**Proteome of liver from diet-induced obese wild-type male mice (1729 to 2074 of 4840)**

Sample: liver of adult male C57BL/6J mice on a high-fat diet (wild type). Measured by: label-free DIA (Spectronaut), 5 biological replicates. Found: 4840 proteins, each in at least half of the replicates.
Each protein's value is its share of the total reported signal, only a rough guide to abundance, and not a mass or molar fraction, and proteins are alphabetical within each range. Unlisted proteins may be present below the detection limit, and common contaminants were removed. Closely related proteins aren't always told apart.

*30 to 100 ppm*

- Abce1
- Abcf1
- Acadsb
- Acnat1
- Acot12
- Acp5
- Adam10
- Add1
- Adss2
- Afg3l1
- Afg3l2
- Ahsa1
- Aimp2
- Akap1
- Amfr
- Ankfy1
- Anxa7
- Aox1
- Apip
- Apmap
- Apom
- Apoo
- Arfgap1
- Arhgap42
- Arl8a
- Arpc2
- Arpc4
- Asah1
- Aspa
- Atad1
- Atp6v0d1
- Atp6v1c1
- Atp6v1g1
- Atpaf1
- Atrx
- Auh
- Baz1b
- Bclaf1
- Bgn
- Bnip1
- Bnip3
- Bpgm
- Btd
- C8a
- Camk2a
- Cand1
- Capg
- Capza1
- Capzb
- Casc3
- Casp6
- Cct5
- Cdh2
- Cdh5
- Cep170
- Cers2
- Cfap36
- Cfdp1
- Cfi
- Cgn
- Cideb
- Clec3b
- Clic1
- Clu
- Clybl
- Cmya5
- Cnot1
- Coa7
- Col4a1
- Coq5
- Cpped1
- Cpsf4
- Crk
- Crot
- Cryab
- Crybg1
- Cutc
- Cyp1a2
- Cyp2c23
- Cyp2c67
- Cyp39a1
- Czib
- Dbnl
- Dcn
- Dctn6
- Ddx3x
- Dek
- Dglucy
- Diaph1
- Dis3l2
- Dmd
- Dnajc19
- Dpysl2
- Drg1
- Dsg2
- Dtx3l
- Dync1i2
- Ehd2
- Eif2b1
- Eif5
- Elob
- Emc2
- Emc4
- Entpd5
- Epb41l5
- Eprs1
- Erh
- Fads2
- Fam25a
- Fam98a
- Fcho2
- Fdxr
- Fhod1
- Fkbpl
- Flii
- Flna
- Ftcd
- Fubp1
- Gbf1
- Gcn1
- Get3
- Gfus
- Glrx
- Glrx5
- Gmppb
- Gnpnat1
- Gorasp2
- Gpam
- Gpld1
- Gsn
- Gspt1
- Hars2
- Hebp1
- Hlcs
- Hnmt
- Hnrnpc
- Hprt1
- Hsph1
- Huwe1
- Iars1
- Iars2
- Igbp1
- Igfbp4
- Ighv1-31
- Ilf2
- Impdh2
- Inf2
- Insr
- Ipo5
- Iqgap2
- Isoc1
- Itgb1
- Kars1
- Kcmf1
- Kdm1a
- Keg1
- Khsrp
- Kif21a
- Kif5b
- Klc4
- Kpna3
- Kpna4
- Kras
- Ldlr
- Lgals8
- Lin7c
- Lpp
- Lrrfip1
- Lsm7
- Lss
- Luc7l2
- Luc7l3
- Map1b
- Map7
- Marcksl1
- Mcat
- Metap2
- MGI:2146908
- Mrc1
- Mrpl10
- Mrpl15
- Mrpl30
- Mrpl32
- Mrpl45
- Mrpl47
- Mrps23
- Mrps9
- Msrb2
- Mtnd1
- Mtrfr
- Mul1
- Myo1c
- Myo1d
- Naca
- Nap1l4
- Napg
- Nbea
- Ncln
- Ndufa3
- Nemf
- Nop10
- Nqo1
- Nrdc
- Nsfl1c
- Nt5e
- Ntpcr
- Nubp2
- Nudc
- Nudt10/Nudt11
- Nudt9
- Optn
- Oxsm
- Pabpc4
- Paics
- Paip1
- Palmd
- Parva
- Pawr
- Pcyox1
- Pdhx
- Pdia5
- Pdk1
- Pdxk
- Pfkfb1
- Pgm3
- Phpt1
- Pi4kb
- Picalm
- Pik3r1
- Pithd1
- Plekha6
- Plin3
- Plscr1
- Pm20d1
- Pmpca
- Pmvk
- Ppcs
- Ppig
- Ppme1
- Ppp2r5a
- Ppp2r5c
- Ppp6r3
- Preb
- Prkar2a
- Prpf4
- Prrc2a
- Prrc2c
- Prxl2a
- Prxl2b
- Psd
- Psmb3
- Psmc5
- Psmf1
- Ptgr2
- Rab1a
- Rab9a
- Rai14
- Ranbp2
- Rars1
- Rbm10
- Rdh10
- Retsat
- Rhot1
- Rictor
- Rigi
- Rnaset2a/Rnaset2b
- Rnps1
- Rpl30
- Rpl37a
- Rufy3
- S100a10
- Samhd1
- Sarnp
- Scrn2
- Sdhc
- Sdhd
- Sec13
- Sec22b
- Sec61a1
- Septin10
- Sf1
- Sf3b2
- Sgk2
- Sh3gl2
- Sh3glb1
- Siae
- Skic3
- Slc16a1
- Slc1a2
- Slc25a10
- Slc25a21
- Slc25a23
- Slc26a1
- Slc37a4
- Slc7a2
- Slco2b1
- Snap29
- Snrpd2
- Snx4
- Soat2
- Sqor
- Srp14
- Srsf4
- Srsf6
- Ssb
- Ssr3
- St13
- Stat3
- Stat5a
- Stmn1
- Strap
- Stx16
- Supt5h
- Susd2
- Tat
- Tdo2
- Tfam
- Timm29
- Tiprl
- Tom1l1
- Tor1b
- Tpp2
- Tram1
- Ttc1
- Ube2g2
- Ube2z
- Ubl4a
- Ubqln1
- Uchl5
- Uggt1
- Ugt1a6b
- Upf1
- Usp47
- Usp8
- Vars1
- Vat1
- Vnn1
- Vps35
- Vwa5a
- Vwf
- Wdr20
- Wdr73
- Xpnpep1
- Ywhaq
- Zhx1
- Znf207